**Whole-cell proteome of the open-ocean diatom Thalassiosira oceanica grown under iron-replete and iron-limited conditions (rows 1–205 of 4106)**

Thalassiosira oceanica is a centric diatom isolated from the iron-poor Sargasso Sea. Cultures of strain CCMP 1005 were grown in artificial seawater with either replete or limiting iron until growth rates stabilised, and were then harvested in exponential phase for total-protein extraction. This list pools both iron conditions to show which proteins are most abundant in the cells overall.

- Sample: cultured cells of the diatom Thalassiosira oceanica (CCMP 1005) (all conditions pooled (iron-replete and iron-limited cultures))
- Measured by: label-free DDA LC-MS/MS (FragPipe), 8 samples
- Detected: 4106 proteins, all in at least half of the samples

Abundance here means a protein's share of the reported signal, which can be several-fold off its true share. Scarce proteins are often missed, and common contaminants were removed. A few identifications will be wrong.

| gene | protein | share (%) |
| --- | --- | --- |
| THAOC_30038 | X8 domain-containing protein | 6 |
| THAOC_25270 | Fucoxanthin chlorophyll a/c protein | 3.8 |
| THAOC_06346 | F5/8 type C domain-containing protein | 2.2 |
| THAOC_08131 | Uncharacterized protein | 1.8 |
| THAOC_01208 | Plastid light harvesting protein | 1.5 |
| THAOC_28729 | Histone H2B | 1.5 |
| rbcS | Multifunctional fusion protein | 1.4 |
| THAOC_13085 | Glyceraldehyde-3-phosphate dehydrogenase | 1.3 |
| atpB | ATP synthase subunit beta, chloroplastic | 1.3 |
| rbcL | Ribulose bisphosphate carboxylase large chain | 1.3 |
| THAOC_10892 | FAS1 domain-containing protein | 1.3 |
| THAOC_36248 | Uncharacterized protein | 1.2 |
| psbB | Photosystem II CP47 reaction center protein | 1.2 |
| atpA | ATP synthase subunit alpha, chloroplastic | 1 |
| THAOC_31152 | Flavodoxin isoform A | 0.91 |
| THAOC_16293 | Heat shock protein 70 | 0.9 |
| THAOC_14731 | Rieske domain-containing protein | 0.89 |
| THAOC_30470 | Uncharacterized protein | 0.88 |
| THAOC_10112 | Ubiquitin-like domain-containing protein | 0.86 |
| psbD | Photosystem II D2 protein | 0.86 |
| THAOC_02510 | Uncharacterized protein | 0.84 |
| atpG | ATP synthase subunit b', chloroplastic | 0.84 |
| THAOC_08738 | Uncharacterized protein | 0.81 |
| THAOC_16311 | Calcium/calmodulin-dependent protein kinase II association-domain domain-containing protein | 0.76 |
| THAOC_30995 | ISIP1 isoform A | 0.68 |
| THAOC_25588 | Calcium/calmodulin-dependent protein kinase II association-domain domain-containing protein | 0.67 |
| THAOC_02112 | fructose-bisphosphate aldolase | 0.61 |
| THAOC_15573 | Histone H4 | 0.6 |
| THAOC_03193 | Uncharacterized protein | 0.59 |
| THAOC_27647 | ATP synthase subunit beta | 0.53 |
| psbC | Photosystem II CP43 reaction center protein | 0.53 |
| THAOC_05777 | Plastid light harvesting protein | 0.5 |
| THAOC_05921 | Silicon transporter | 0.5 |
| THAOC_19093 | Histone H2A/H2B/H3 domain-containing protein | 0.5 |
| THAOC_37651 | Calmodulin | 0.49 |
| THAOC_16345 | Chlorophyll a-b binding protein, chloroplastic | 0.46 |
| THAOC_06509 | ferredoxin--NADP(+) reductase | 0.46 |
| psbA | Photosystem II protein D1 | 0.46 |
| psbE | Cytochrome b559 subunit alpha | 0.46 |
| THAOC_12343 | Armadillo repeat-containing domain-containing protein | 0.45 |
| THAOC_05707 | Uncharacterized protein | 0.44 |
| THAOC_30677 | ADP/ATP translocase | 0.44 |
| THAOC_08758 | Glycoside-hydrolase family GH114 TIM-barrel domain-containing protein | 0.43 |
| THAOC_17964 | Fucoxanthin chlorophyll a/c protein | 0.42 |
| THAOC_16053 | Transketolase-like pyrimidine-binding domain-containing protein | 0.41 |
| THAOC_07034 | Plastid light harvesting protein | 0.41 |
| THAOC_31900 | Glutamine synthetase | 0.41 |
| THAOC_28380 | Heat shock protein 70 | 0.39 |
| THAOC_15439 | Tr-type G domain-containing protein | 0.38 |
| THAOC_10816 | Cation-transporting P-type ATPase C-terminal domain-containing protein | 0.38 |
| THAOC_24978 | fructose-bisphosphate aldolase | 0.37 |
| THAOC_31776 | H(+)-exporting diphosphatase | 0.37 |
| tufA | Elongation factor Tu, chloroplastic | 0.37 |
| THAOC_32842 | ATP synthase subunit d, mitochondrial | 0.36 |
| THAOC_06915 | Plastocyanin | 0.35 |
| THAOC_17546 | Thioredoxin domain-containing protein | 0.34 |
| THAOC_16346 | Actin | 0.34 |
| THAOC_05022 | sulfate adenylyltransferase | 0.33 |
| THAOC_30872 | Uncharacterized protein | 0.33 |
| THAOC_31988 | Plastid light harvesting protein | 0.32 |
| THAOC_07899 | Uncharacterized protein | 0.32 |
| THAOC_20854 | Uncharacterized protein | 0.31 |
| THAOC_01557 | Uncharacterized protein | 0.31 |
| ftsH | ATP-dependent zinc metalloprotease FtsH | 0.3 |
| THAOC_10857 | ATP synthase subunit gamma | 0.3 |
| THAOC_34936 | phosphopyruvate hydratase | 0.3 |
| THAOC_33331 | Glyceraldehyde 3-phosphate dehydrogenase NAD(P) binding domain-containing protein | 0.29 |
| atpF | ATP synthase subunit b, chloroplastic | 0.29 |
| rpl12 | 50S ribosomal protein L12, chloroplastic | 0.28 |
| THAOC_17031 | DOMON domain-containing protein | 0.28 |
| dnaK | Chaperone protein DnaK | 0.27 |
| THAOC_01142 | RxLR effector protein | 0.27 |
| THAOC_24576 | Mitochondrial phosphate carrier protein | 0.27 |
| THAOC_24887 | AAA+ ATPase domain-containing protein | 0.27 |
| petA | Cytochrome f | 0.26 |
| THAOC_25323 | Peroxisomal membrane protein 2 | 0.26 |
| atpD | ATP synthase subunit delta, chloroplastic | 0.25 |
| THAOC_00550 | Chlorophyll a-b binding protein, chloroplastic | 0.24 |
| THAOC_07269 | Glutaredoxin domain-containing protein | 0.24 |
| THAOC_08500 | Uncharacterized protein | 0.24 |
| THAOC_08831 | Phosphoribulokinase/uridine kinase domain-containing protein | 0.23 |
| THAOC_29237 | Histidine kinase/HSP90-like ATPase domain-containing protein | 0.23 |
| THAOC_34758 | ISIP3 protein | 0.23 |
| THAOC_06305 | Fucoxanthin chlorophyll a/c protein | 0.22 |
| THAOC_20766 | Delta carbonic anhydrase | 0.22 |
| THAOC_08095 | Chloroplast light harvesting protein | 0.22 |
| psaA | Photosystem I P700 chlorophyll a apoprotein A1 | 0.22 |
| THAOC_04469 | Plastid light harvesting protein | 0.22 |
| THAOC_34573 | Chlorophyll a-b binding protein, chloroplastic | 0.21 |
| THAOC_07900 | Uncharacterized protein | 0.21 |
| THAOC_04573 | methionine adenosyltransferase | 0.2 |
| THAOC_09237 | glutamate-1-semialdehyde 2,1-aminomutase | 0.2 |
| THAOC_33632 | Photosystem II Psb31 protein domain-containing protein | 0.2 |
| THAOC_07036 | Uncharacterized protein | 0.2 |
| THAOC_30541 | Cytochrome c domain-containing protein | 0.19 |
| THAOC_08056 | Uncharacterized protein | 0.19 |
| THAOC_12377 | Histone H2A | 0.19 |
| THAOC_03273 | Silicon transporter | 0.18 |
| THAOC_06032 | GS catalytic domain-containing protein | 0.18 |
| THAOC_16491 | AMP-dependent synthetase/ligase domain-containing protein | 0.18 |
| THAOC_34757 | Uncharacterized protein | 0.18 |
| THAOC_04538 | Uncharacterized protein | 0.18 |
| cbbX | CbbX protein | 0.17 |
| THAOC_33417 | Rieske domain-containing protein | 0.17 |
| THAOC_12633 | ATP synthase subunit alpha | 0.17 |
| THAOC_09684 | Uncharacterized protein | 0.17 |
| THAOC_31479 | C2 domain-containing protein | 0.17 |
| THAOC_04468 | Uncharacterized protein | 0.17 |
| THAOC_22544 | Uncharacterized protein | 0.17 |
| THAOC_04180 | FAS1 domain-containing protein | 0.17 |
| THAOC_35505 | Tr-type G domain-containing protein | 0.16 |
| THAOC_16418 | Uncharacterized protein | 0.16 |
| THAOC_06923 | FAD-binding domain-containing protein | 0.16 |
| THAOC_35518 | Plastid light harvesting protein | 0.16 |
| THAOC_08832 | Phosphoribulokinase/uridine kinase domain-containing protein | 0.16 |
| THAOC_18180 | Chlorophyll a-b binding protein, chloroplastic | 0.16 |
| THAOC_09618 | Cation-transporting P-type ATPase N-terminal domain-containing protein | 0.16 |
| THAOC_04305 | ATP synthase subunit 5, mitochondrial | 0.15 |
| THAOC_12550 | Peptidase S1 domain-containing protein | 0.15 |
| THAOC_07275 | Glyceraldehyde-3-phosphate dehydrogenase | 0.15 |
| THAOC_16412 | Plastid light harvesting protein | 0.15 |
| THAOC_20855 | Plastid light harvesting protein | 0.15 |
| THAOC_16963 | Light harvesting protein | 0.15 |
| THAOC_09450 | 60S acidic ribosomal protein P2 | 0.15 |
| THAOC_03602 | Uncharacterized protein | 0.15 |
| THAOC_28256 | Uncharacterized protein | 0.14 |
| THAOC_13240 | Phage shock protein A | 0.14 |
| THAOC_37019 | phosphoglycerate dehydrogenase | 0.14 |
| THAOC_07117 | Uncharacterized protein | 0.14 |
| THAOC_19066 | Clathrin light chain | 0.14 |
| THAOC_34340 | Uncharacterized protein | 0.13 |
| THAOC_33834 | LRRNT_2 domain-containing protein | 0.13 |
| THAOC_08512 | NADH:ubiquinone oxidoreductase intermediate-associated protein 30 domain-containing protein | 0.13 |
| THAOC_06968 | Chlorophyll a-b binding protein, chloroplastic | 0.13 |
| THAOC_17100 | Uncharacterized protein | 0.12 |
| THAOC_09685 | PS II complex 12 kDa extrinsic protein | 0.12 |
| THAOC_01290 | Uncharacterized protein | 0.12 |
| THAOC_13235 | V-type proton ATPase subunit E | 0.12 |
| THAOC_08820 | Heat shock 70 kDa protein | 0.12 |
| THAOC_35171 | Uncharacterized protein | 0.12 |
| THAOC_35578 | PGR5-like protein 1A, chloroplastic | 0.12 |
| THAOC_11397 | V-SNARE coiled-coil homology domain-containing protein | 0.12 |
| THAOC_18078 | Uncharacterized protein | 0.11 |
| THAOC_25531 | Uncharacterized protein | 0.11 |
| petB | Cytochrome b6 | 0.11 |
| atpE | ATP synthase epsilon chain, chloroplastic | 0.11 |
| THAOC_32282 | Ricin B-type lectin domain-containing protein | 0.11 |
| THAOC_19509 | DUF2040 domain-containing protein | 0.11 |
| THAOC_04931 | NAD(P)-binding domain-containing protein | 0.11 |
| THAOC_10589 | Uncharacterized protein | 0.11 |
| THAOC_34470 | ABC transporter domain-containing protein | 0.11 |
| THAOC_06278 | 60S ribosomal protein L12 | 0.11 |
| THAOC_33105 | Histone H2A/H2B/H3 domain-containing protein | 0.11 |
| THAOC_25963 | Uncharacterized protein | 0.11 |
| THAOC_02038 | NDK domain-containing protein | 0.1 |
| THAOC_02180 | arginine--tRNA ligase | 0.1 |
| THAOC_16322 | Calcium/calmodulin-dependent protein kinase II association-domain domain-containing protein | 0.1 |
| THAOC_30761 | Uncharacterized protein | 0.1 |
| THAOC_13594 | ATP synthase subunit b | 0.1 |
| THAOC_28299 | 60S acidic ribosomal protein P0 | 0.1 |
| THAOC_04179 | AAA domain-containing protein | 0.099 |
| THAOC_19286 | Adenosylhomocysteinase | 0.099 |
| THAOC_19641 | Plastocyanin-like domain-containing protein | 0.099 |
| THAOC_02602 | Band 7 domain-containing protein | 0.098 |
| THAOC_14686 | Mitochondrial carrier protein | 0.098 |
| THAOC_32592 | 40S ribosomal protein SA | 0.098 |
| THAOC_12933 | V-type proton ATPase subunit G | 0.098 |
| THAOC_04741 | Sugar phosphate transporter domain-containing protein | 0.097 |
| THAOC_00268 | EF-hand domain-containing protein | 0.096 |
| THAOC_09893 | Transitional endoplasmic reticulum ATPase | 0.095 |
| THAOC_21873 | Uncharacterized protein | 0.093 |
| THAOC_17691 | Ribosomal protein | 0.093 |
| THAOC_21264 | Ribosomal protein L18e/L15P domain-containing protein | 0.091 |
| THAOC_03561 | 60S ribosomal protein L4 C-terminal domain-containing protein | 0.091 |
| THAOC_16387 | Vacuolar proton pump subunit B | 0.09 |
| THAOC_18265 | DJ-1/PfpI domain-containing protein | 0.09 |
| THAOC_02245 | Uncharacterized protein | 0.089 |
| THAOC_03504 | Acetohydroxy-acid reductoisomerase | 0.089 |
| THAOC_19603 | Dienelactone hydrolase domain-containing protein | 0.089 |
| THAOC_24850 | Uncharacterized protein | 0.088 |
| THAOC_16321 | Calcium/calmodulin-dependent protein kinase II association-domain domain-containing protein | 0.087 |
| THAOC_31290 | ribose-5-phosphate isomerase | 0.086 |
| THAOC_27681 | Elongation factor G, mitochondrial | 0.086 |
| THAOC_00385 | Uncharacterized protein | 0.085 |
| psaD | Photosystem I reaction center subunit II | 0.085 |
| THAOC_08587 | Chloroplast light harvesting protein | 0.084 |
| THAOC_28875 | Fe/B12 periplasmic-binding domain-containing protein | 0.084 |
| psaF | Photosystem I reaction center subunit III | 0.083 |
| THAOC_32637 | Cadherin_4 domain-containing protein | 0.083 |
| THAOC_36093 | Cation-transporting P-type ATPase N-terminal domain-containing protein | 0.082 |
| THAOC_06203 | Uncharacterized protein | 0.082 |
| THAOC_33528 | ATP-dependent RNA helicase | 0.081 |
| THAOC_37813 | Uncharacterized protein | 0.081 |
| THAOC_12295 | G-patch domain-containing protein | 0.081 |
| THAOC_03084 | Acetyl-CoA carboxylase | 0.079 |
| THAOC_23720 | CSD domain-containing protein | 0.079 |
| THAOC_11786 | Proteasome activator PA28 C-terminal domain-containing protein | 0.079 |
| THAOC_04672 | Uncharacterized protein | 0.078 |
| THAOC_34102 | Transmembrane 9 superfamily member | 0.078 |
| THAOC_30411 | Bestrophin homolog | 0.077 |
| THAOC_34589 | GST N-terminal domain-containing protein | 0.077 |
| THAOC_06412 | UTP--glucose-1-phosphate uridylyltransferase | 0.076 |
| THAOC_12839 | Peptidyl-prolyl cis-trans isomerase | 0.076 |
| THAOC_08109 | RraA-like protein | 0.074 |
| THAOC_06502 | Histone H2A | 0.074 |

Photosynthetic machinery features prominently near the top: fucoxanthin chlorophyll a/c and plastid light-harvesting proteins, both RuBisCO subunits, photosystem II core proteins (CP47, D2, D1, CP43) and chloroplast ATP synthase subunits. Flavodoxin and ISIP1, two proteins diatoms are known to induce under iron scarcity, also rank highly, which fits the inclusion of iron-limited cultures in the pool. Many of the most abundant entries are uncharacterized or known only by a domain, reflecting incomplete annotation of this genome.